Title: Escherichia coli trkA, Trk system potassium uptake protein TrkA

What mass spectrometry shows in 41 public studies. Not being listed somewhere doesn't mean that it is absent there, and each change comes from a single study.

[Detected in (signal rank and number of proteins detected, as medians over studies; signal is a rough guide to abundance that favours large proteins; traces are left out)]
- cultured cells (Escherichia coli with Escherichia virus T7); no. 910 of 2700 (1 study)
- cultured cells; no. 1000 of 2000 (33 studies, middle half 860 to 1300)
- cultured cells (Escherichia coli with Escherichia phage hildybeyeler); no. 1300 of 2400 (1 study)
- cultured cells (Escherichia coli with Piromyces finnis); no. 1100 of 1600 (1 study)
- biofilm; no. 1300 of 2100 (2 studies, 1200 to 1500)

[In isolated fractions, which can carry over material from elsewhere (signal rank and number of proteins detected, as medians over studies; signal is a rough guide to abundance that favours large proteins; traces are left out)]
- cultured cells, membrane vesicles, gradient fraction 2; no. 180 of 760 (1 study)
- cultured cells, membrane vesicles, gradient fraction 4; no. 330 of 2000 (1 study)
- cultured cells, membrane vesicles, gradient fraction 3; no. 320 of 1600 (1 study)
- cultured cells, membrane vesicles, gradient fraction 5; no. 370 of 2000 (1 study)
- cultured cells, membranes; no. 420 of 2000 (1 study)
- cultured cells, membrane vesicles, gradient fraction 6; no. 430 of 2000 (1 study)
- cultured cells, membrane vesicles; no. 390 of 1500 (1 study)
- cultured cells, membrane vesicles, gradient fraction 11; no. 450 of 1900 (1 study)
- cultured cells, membrane vesicles, gradient fraction 8; no. 460 of 2000 (1 study)
- cultured cells, membrane vesicles, gradient fraction 7; no. 480 of 2000 (1 study)
- cultured cells, protein aggregates; no. 640 of 2400 (1 study)

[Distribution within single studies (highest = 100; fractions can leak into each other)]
- fractions of cultured cells: membrane vesicles, gradient fraction 4 100, membrane vesicles, gradient fraction 3 89, membrane vesicles, gradient fraction 2 84, membrane vesicles, gradient fraction 5 82, down to membrane vesicles 58

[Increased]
- Escherichia coli W3110 Δrha cells carrying a rhamnose-inducible expression vector, grown in LB | periplasmic hGH production (Hbp signal peptide) vs empty vector | quantified only in Hbp-hGH (n=3)

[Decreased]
- Escherichia coli K-12 cells | editing-deficient IleRS vs wild-type IleRS, both with clpB deletion and valine added | 1.9× (n=4)
- Escherichia coli K-12 cells | valine added vs no addition, editing-deficient IleRS with clpB deletion | 1.7× (n=4)
- Escherichia coli K-12 cells | norvaline added vs no addition, editing-deficient IleRS with clpB deletion | 1.6× (n=4)
- Escherichia coli K-12 cells | valine added vs no addition, editing-deficient IleRS | 1.6× (n=4)
- Escherichia coli K-12 cells | norvaline added vs no addition, editing-deficient IleRS | 2× (n=4)
- Escherichia coli K-12 cells growing in LB | 90 min outgrowth vs stationary phase (0 min) | 9× (n=2)
- Escherichia coli K-12 MG1655 cells grown in Gutnick minimal medium and nitrogen-starved for 24 h | hfq deletion vs wild type | 2.5× (n=3)
- engineered E. coli strain MX203 cultures | 0.5 mM IPTG vs no IPTG, phaB plasmid | 4.4× (n=3)